## PDHA1, Pyruvate dehydrogenase E1 component subunit alpha, somatic form, mitochondrial in Homo sapiens (entries 1 to 291 of 1164)

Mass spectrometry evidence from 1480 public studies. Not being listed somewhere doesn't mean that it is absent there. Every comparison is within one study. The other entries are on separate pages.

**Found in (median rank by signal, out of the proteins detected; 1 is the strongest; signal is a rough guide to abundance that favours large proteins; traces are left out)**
* Purkinje cells	#44 of 3400 (1 study)
* LGG275 astrocytoma cells	#74 of 5300 (1 study)
* CA1 region of hippocampus	#100 of 5300 (1 study)
* right atrium	#100 of 5200 (2 studies, 90 to 110)
* perirhinal cortex	#100 of 4900 (1 study)
* left atrium	#110 of 5300 (1 study)
* entorhinal cortex	#110 of 4800 (1 study)
* interventricular septum	#120 of 5400 (1 study)
* myocardium	#91 of 2800 (1 study)
* left ventricle	#120 of 5000 (5 studies, 92 to 180)
* hippocampal graft (Homo sapiens with Mus musculus)	#160 of 7600 (1 study)
* induced hepatocytes	#150 of 5900 (1 study)
* heart	#100 of 2800 (5 studies, 48 to 230)
* Flp-In T-REx 293 cells	#180 of 8300 (1 study)
* soleus muscle	#140 of 4700 (2 studies, 130 to 140)
* cerebral cortex	#160 of 5500 (5 studies, 120 to 280)
* right atrial appendage	#140 of 3900 (1 study)
* right ventricle myocardium	#120 of 2600 (1 study)
* renal proximal tubular epithelial cells	#200 of 7500 (1 study)
* skeletal muscle fibers	#110 of 2200 (7 studies, 61 to 290)
* renal proximal tubular epithelial cells (Homo sapiens with BK polyomavirus)	#200 of 7500 (1 study)
* heart left ventricle	#130 of 3100 (5 studies, 89 to 170)
* dentate gyrus	#170 of 4900 (1 study)
* NCI-H292 cells	#110 of 2000 (1 study)
* bile duct	#170 of 4600 (1 study)
* left ventricle myocardium	#130 of 2700 (3 studies, 32 to 150)
* occipital artery	#180 of 4200 (1 study)
* sensorimotor cortex	#160 of 3200 (1 study)
* kidney tubules	#200 of 5000 (1 study)
* KCNR cells	#260 of 8700 (1 study)
* urothelial cells (Homo sapiens with BK polyomavirus)	#240 of 7500 (1 study)
* urothelial cells	#250 of 7500 (1 study)
* brain	#200 of 4700 (5 studies, 130 to 530)
* premotor cortex	#180 of 3700 (1 study)
* cardiac organoids	#210 of 5000 (2 studies, 65 to 350)
* pluripotent stem cells	#240 of 5600 (1 study)
* glioma stem cells	#270 of 7000 (3 studies, 260 to 510)
* middle temporal gyrus	#180 of 3200 (1 study)
* Mast97 cells	#300 of 8700 (1 study)
* MAST109 cells	#320 of 8700 (1 study)
* cardiac microtissue	#200 of 3300 (1 study)
* astrocytes (Homo sapiens with Human immunodeficiency virus 1 with Severe acute respiratory syndrome coronavirus 2)	#260 of 5600 (1 study)
* temporal cortex	#250 of 4800 (2 studies, 230 to 280)
* type 1 skeletal muscle fibers	#160 of 1900 (1 study)
* OV231 cells	#320 of 7200 (1 study)
* trophectoderm-like cells	#360 of 8600 (1 study)
* A2780 cells	#330 of 7300 (3 studies, 310 to 650)
* 293T cells (Homo sapiens with Severe acute respiratory syndrome coronavirus 2)	#340 of 7600 (1 study)
* muscle-tendon tissue	#210 of 3000 (1 study)
* Huh7 cells (Homo sapiens with MERS coronavirus)	#320 of 6900 (1 study)
* germinal vesicle oocytes	#300 of 6000 (1 study)
* pancreatic cancer cells	#310 of 6300 (3 studies, 160 to 450)
* Merkel cell carcinoma xenograft tumor (Homo sapiens with Mus musculus)	#410 of 11000 (1 study)
* bladder cancer cell lines	#280 of 4900 (1 study)
* type 2 skeletal muscle fibers	#180 of 1900 (1 study)
* skeletal muscle	#190 of 2100 (17 studies, middle half 140 to 300)
* kidney tubulointerstitium	#340 of 6800 (1 study)
* colorectal adenoma	#300 of 5200 (2 studies, 180 to 410)
* astrocytes (Homo sapiens with Severe acute respiratory syndrome coronavirus 2)	#310 of 5600 (1 study)
* H1299 cells	#360 of 7300 (3 studies, 190 to 750)
* acute myeloid leukemia cells	#280 of 4300 (1 study)
* hippocampus	#270 of 4100 (4 studies, 100 to 410)
* SF188 cells	#220 of 2800 (1 study)
* proximal tubular epithelial cells	#340 of 6400 (1 study)
* kidney cortex	#240 of 3100 (3 studies, 130 to 320)
* colon goblet cells	#360 of 6800 (1 study)
* iPSC-derived retinal pigment epithelium	#380 of 7600 (1 study)
* frontal cortex	#260 of 3500 (6 studies, 140 to 530)
* skin tumor	#350 of 6500 (1 study)
* PSN1 cells	#410 of 8900 (1 study)
* iPSC-derived cardiomyocytes	#300 of 4600 (8 studies, middle half 170 to 390)
* BT12 cells	#220 of 2400 (1 study)
* cultured adipocytes	#340 of 6000 (1 study)
* MDA-MB-435 cells	#200 of 2000 (1 study)
* exocrine pancreas	#350 of 5800 (2 studies, 220 to 480)
* iPSC-derived cardiac cells	#380 of 6800 (1 study)
* oocytes	#210 of 1900 (1 study)
* MEG-01 cells	#410 of 7300 (2 studies, 330 to 480)
* A549-hACE2 cells	#400 of 6700 (1 study)
* temporal artery	#320 of 4200 (1 study)
* AML blasts	#370 of 5800 (2 studies, 250 to 500)
* 2-cell embryo	#380 of 6100 (1 study)
* transplanted colon organoids	#340 of 4700 (1 study)
* prefrontal cortex	#200 of 1600 (3 studies, 180 to 600)
* Kasumi-1 cells	#330 of 4500 (3 studies, 250 to 590)
* pheochromocytoma cells	#300 of 3600 (1 study)
* induced neurons	#390 of 5900 (5 studies, 370 to 980)
* cerebellum	#310 of 3700 (5 studies, 190 to 650)
* T-ALL cells	#440 of 7500 (1 study)
* N/TERT-1 keratinocytes	#420 of 6900 (1 study)
* motor cortex	#290 of 3000 (1 study)
* brainstem	#330 of 4000 (1 study)
* iPSC-derived astrocytes	#430 of 6800 (4 studies, 120 to 1600)
* pancreatic islets	#360 of 4700 (3 studies, 300 to 1200)
* A549-hACE2 cells (Homo sapiens with Severe acute respiratory syndrome coronavirus 2)	#430 of 6700 (1 study)
* medulloblastoma	#460 of 7700 (2 studies, 440 to 480)
* cervical squamous cell carcinoma cells	#420 of 6300 (1 study)
* substantia nigra	#370 of 4800 (3 studies, 340 to 470)
* nasal mucosa	#330 of 4000 (1 study)
* EA.hy926 cells	#470 of 7900 (2 studies, 420 to 530)
* Huh7 cells (Homo sapiens with SARS coronavirus)	#430 of 6500 (1 study)
* stem cell-derived cardiomyocyte aggregates	#340 of 4000 (1 study)
* valve interstitial cells	#470 of 7600 (1 study)
* iPSC-derived endothelial cells	#450 of 6700 (1 study)
* GSC456 glioblastoma stem cells	#460 of 7000 (1 study)
* medulloblastoma tumor	#510 of 8300 (1 study)
* HepAD38 cells	#370 of 4400 (1 study)
* LM3 cells	#410 of 5300 (1 study)
* NCI-H660 cells	#540 of 9500 (1 study)
* NT2 cells	#440 of 6100 (2 studies, 400 to 480)
* adipocytes	#340 of 3700 (2 studies, 300 to 390)
* LS180 cells	#590 of 11000 (1 study)
* KURAMOCHI cells	#400 of 5100 (1 study)
* 293T cells	#420 of 5400 (2 studies, 320 to 530)
* TT cells	#520 of 8100 (1 study)
* 1411H cells	#260 of 2100 (1 study)
* LUHMES cells	#400 of 4700 (2 studies)
* SW1463 cells	#540 of 8600 (1 study)
* choroid plexus organoids	#470 of 6300 (1 study)
* VCaP cells	#500 of 7100 (1 study)
* HL-60 cells	#370 of 3800 (5 studies, 300 to 940)
* OVSAHO cells	#420 of 5000 (1 study)
* PEO1 cells	#490 of 6300 (1 study)
* A375R cells	#460 of 5600 (1 study)
* blastocyst	#470 of 5800 (1 study)
* mobilized peripheral blood CD34+ cells	#570 of 8300 (1 study)
* brain organoids (Homo sapiens with Oropouche virus)	#450 of 5200 (1 study)
* Calu-3 cells	#540 of 7400 (2 studies, 390 to 690)
* gingival fibroblasts (Homo sapiens with Human alphaherpesvirus 1)	#450 of 5200 (1 study)
* TEX cells	#520 of 6800 (1 study)
* pericytes	#510 of 6500 (1 study)
* tubulointerstitium	#230 of 1300 (1 study)
* D283 Med cells	#620 of 9600 (1 study)
* adrenal gland	#510 of 6300 (3 studies, 460 to 1300)
* craniopharyngioma	#390 of 3600 (1 study)
* bone marrow plasma cells	#400 of 3900 (1 study)
* Caco-2 cells (Homo sapiens with Severe acute respiratory syndrome coronavirus 2)	#460 of 5100 (4 studies, 430 to 640)
* neurons	#490 of 5800 (1 study)
* AMO-1 cells	#410 of 3900 (2 studies, 380 to 430)
* iPSC-derived midbrain dopaminergic neurons	#540 of 6800 (2 studies, 430 to 640)
* U1 cells (Homo sapiens with Human immunodeficiency virus 1)	#520 of 6400 (1 study)
* skull	#430 of 4200 (2 studies, 410 to 440)
* CD4+ CAR-T cells	#470 of 5100 (1 study)
* iPSC-derived dopaminergic neurons	#620 of 8800 (1 study)
* LNCaP-abl cells	#290 of 1900 (1 study)
* AML cells	#510 of 5800 (4 studies, 340 to 2500)
* embryonic stem cells	#560 of 7100 (6 studies, 400 to 2000)
* cultured cancer cells	#610 of 8300 (1 study)
* brain parenchyma	#160 of 570 (1 study)
* leukemic stem/progenitor cells	#600 of 7800 (1 study)
* breast cell lines	#330 of 2300 (1 study)
* UPMM2 cells	#370 of 3000 (1 study)
* MNT-1 cells	#510 of 5800 (2 studies, 400 to 620)
* HEK293 Flp-In cells	#630 of 8400 (1 study)
* lung adenocarcinoma	#470 of 4800 (2 studies, 310 to 640)
* Huh7 cells	#570 of 6900 (13 studies, middle half 370 to 700)
* meninges	#360 of 2800 (2 studies, 300 to 420)
* LNCaP cells	#490 of 5000 (8 studies, middle half 380 to 680)
* aortic smooth muscle cells	#510 of 5300 (1 study)
* WM239A cells	#590 of 7200 (1 study)
* colon cancer cells	#550 of 6100 (1 study)
* double-positive cells	#530 of 5800 (1 study)
* OMM2.3 cells	#400 of 3300 (1 study)
* LNCaP AI cells	#580 of 6700 (1 study)
* SK-MEL-28 cells	#590 of 7000 (2 studies, 390 to 790)
* NCI-H23 cells	#520 of 5400 (2 studies, 300 to 740)
* SGBS preadipocytes	#360 of 2600 (1 study)
* SEM cells	#650 of 8100 (1 study)
* BT-549 cells	#550 of 5900 (4 studies, 390 to 660)
* 1321N1 cells	#750 of 11000 (1 study)
* HAP1 cells	#610 of 7100 (9 studies, middle half 460 to 860)
* cerebral organoids	#550 of 5700 (8 studies, middle half 470 to 830)
* kidney	#380 of 2700 (10 studies, middle half 220 to 400)
* liver spheroids	#440 of 3700 (2 studies, 300 to 590)
* thoracic aorta	#600 of 6800 (1 study)
* ReN-derived astrocytes	#350 of 2300 (1 study)
* retinal pigment epithelium	#620 of 7100 (1 study)
* embryoid bodies	#620 of 7200 (1 study)
* QH cells	#440 of 3500 (1 study)
* metastatic tumor	#340 of 2100 (1 study)
* iPSC-derived astrocytes (Homo sapiens with JC polyomavirus)	#640 of 7600 (1 study)
* chronic lymphocytic leukemia cells	#460 of 3800 (3 studies, 290 to 990)
* WaGa cells (Homo sapiens with Merkel cell polyomavirus)	#480 of 4200 (1 study)
* peripheral blood leukemia cells	#560 of 5600 (3 studies, 460 to 560)
* Hs 578T cells	#560 of 5800 (1 study)
* NCI-H929 cells	#690 of 8500 (1 study)
* memory T cells	#550 of 5500 (1 study)
* iPSC-derived macrophages	#500 of 4500 (4 studies, 340 to 1100)
* HEK293T cells	#530 of 5100 (48 studies, middle half 390 to 790)
* HepG2 cells	#580 of 5800 (21 studies, middle half 440 to 730)
* vertebra	#570 of 5700 (1 study)
* HepaRG cells	#360 of 2200 (3 studies, 350 to 360)
* ME-1 cells	#580 of 5800 (1 study)
* iPSC-derived neural cells	#690 of 8300 (1 study)
* patient-derived tumoroids	#620 of 6600 (1 study)
* naive T cells	#560 of 5400 (1 study)
* skin mast cells	#410 of 2900 (1 study)
* peripheral blood AML blasts	#570 of 5500 (1 study)
* U937 cells	#560 of 5400 (6 studies, 440 to 930)
* CD8+ CAR-T cells	#620 of 6400 (1 study)
* RPMI-8226 cells	#540 of 4900 (3 studies, 490 to 610)
* Huh7 cells (Homo sapiens with Severe acute respiratory syndrome coronavirus 2)	#600 of 5900 (2 studies, 360 to 830)
* induced pluripotent stem cells	#660 of 7200 (19 studies, middle half 570 to 740)
* CHLA-266 cells	#410 of 2700 (1 study)
* KM12C cells	#640 of 6800 (1 study)
* SW480 cells	#650 of 6900 (7 studies, 440 to 1200)
* MCF10A cells	#530 of 4500 (10 studies, middle half 420 to 620)
* retina	#500 of 4100 (2 studies, 320 to 690)
* LS1034 cells	#700 of 7900 (1 study)
* CD34+ bone marrow cells	#500 of 4100 (1 study)
* breast tumor	#500 of 4100 (7 studies, 380 to 1000)
* paraganglioma	#460 of 3500 (1 study)
* PeTa cells	#480 of 3700 (1 study)
* THP-1 cells (Homo sapiens with Semliki Forest virus)	#560 of 4900 (1 study)
* olfactory bulb	#440 of 3000 (2 studies, 420 to 460)
* NBL-S cells	#500 of 3900 (1 study)
* microglia	#680 of 7200 (1 study)
* GAMG cells	#670 of 7000 (2 studies, 640 to 690)
* brown adipocytes	#440 of 3100 (1 study)
* RH36 cells	#520 of 4300 (1 study)
* thyroid gland	#500 of 4000 (3 studies, 490 to 520)
* UPMM3 cells	#460 of 3200 (1 study)
* hESC-derived organoids	#680 of 7200 (1 study)
* OV81.2 cells	#680 of 7200 (1 study)
* iPSC-derived neurons	#660 of 6600 (5 studies, 150 to 1300)
* tumor pericytes	#600 of 5600 (1 study)
* cortical organoids	#560 of 4900 (4 studies, 440 to 730)
* A431 cells	#720 of 7900 (3 studies, 540 to 1300)
* jejunal enterocytes	#640 of 6200 (1 study)
* PLB-985 cells	#630 of 5900 (1 study)
* KYSE-270 cells	#740 of 8300 (1 study)
* peripheral blood leukocytes	#520 of 4100 (1 study)
* differentiated neurons	#470 of 3200 (1 study)
* occipital cortex	#510 of 3800 (1 study)
* gastric cancer cell lines	#710 of 7500 (1 study)
* myospheres	#410 of 2500 (1 study)
* MOLM-13 cells	#580 of 4800 (4 studies, 320 to 810)
* MFM223 and MDA-MB-231 cells	#690 of 6900 (1 study)
* SCaBER cells	#610 of 5400 (1 study)
* SIG-M5 cells	#640 of 5800 (1 study)
* astrocytes	#530 of 4000 (3 studies, 340 to 570)
* CaOV3 cells	#590 of 5000 (1 study)
* NB1 cells	#770 of 8300 (2 studies, 560 to 970)
* bone marrow	#520 of 3800 (2 studies, 370 to 670)
* iPSC-derived myoblasts	#640 of 5700 (1 study)
* NCH82 cells	#430 of 2600 (1 study)
* T47D cells	#550 of 4300 (8 studies, middle half 370 to 660)
* PC-3 cells	#610 of 5200 (9 studies, middle half 540 to 980)
* OVCAR-3 cells	#720 of 7300 (3 studies, 390 to 890)
* KMS-34 cells	#580 of 4700 (1 study)
* glioblastoma stem cells	#460 of 2900 (2 studies, 430 to 490)
* pericytes (Homo sapiens with Human immunodeficiency virus 1 with Severe acute respiratory syndrome coronavirus 2)	#690 of 6500 (1 study)
* pancreas	#580 of 4500 (5 studies, 520 to 610)
* HSMM-C3 cells	#550 of 4100 (1 study)
* UMRC-2 cells	#420 of 2400 (1 study)
* SK-N-SH cells	#490 of 3300 (1 study)
* adipose tissue mast cells	#470 of 3000 (1 study)
* epidermal keratinocytes	#470 of 2900 (3 studies, 230 to 870)
* lentoid bodies	#800 of 8700 (1 study)
* C-28/I2 cells	#530 of 3800 (1 study)
* Caco-2 cells	#600 of 4900 (6 studies, 370 to 1400)
* metastatic pancreatic ductal adenocarcinoma tumor	#720 of 7000 (1 study)
* iPSC-derived microglia	#600 of 4800 (4 studies, 400 to 680)
* telencephalic organoids	#670 of 5900 (1 study)
* KBM-7 cells	#750 of 7500 (1 study)
* pericytes (Homo sapiens with Severe acute respiratory syndrome coronavirus 2)	#700 of 6500 (1 study)
* melanoma	#740 of 7300 (3 studies, 320 to 1000)
* LP-1 cells	#780 of 8100 (1 study)
* cholangiocytes	#750 of 7500 (1 study)
* AGS cells	#640 of 5300 (3 studies, 570 to 640)
* Burkitt lymphoma tumor	#620 of 4900 (1 study)
* BT-474 cells	#670 of 5800 (4 studies, 620 to 730)
* MDA-MB-468 cells	#690 of 6200 (4 studies, 590 to 1000)
* GP2d cells	#700 of 6200 (1 study)
* differentiated neural progenitor cells	#680 of 5900 (1 study)
* ovarian carcinoma	#590 of 4400 (1 study)
* JeKo-1 cells	#660 of 5500 (1 study)
* QBI-293 cells	#740 of 7000 (1 study)
* temporal lobe	#540 of 3800 (1 study)
* cortical plate	#450 of 2600 (1 study)
* parietal cortex	#540 of 3700 (1 study)
* NALM-6 cells	#800 of 8100 (1 study)
* imBMEP-A cells	#530 of 3500 (1 study)
* dorsolateral prefrontal cortex	#480 of 2800 (1 study)
* limbal epithelial stem cells	#580 of 4100 (1 study)
* HEK293 cells	#660 of 5400 (49 studies, middle half 450 to 760)
* anterior lens capsule	#670 of 5500 (1 study)
* iPSC-derived cortical neurons	#670 of 5500 (2 studies, 640 to 700)
* IGROV1 cells	#650 of 5200 (1 study)
* iris	#480 of 2800 (1 study)
* osteoblasts	#770 of 7100 (1 study)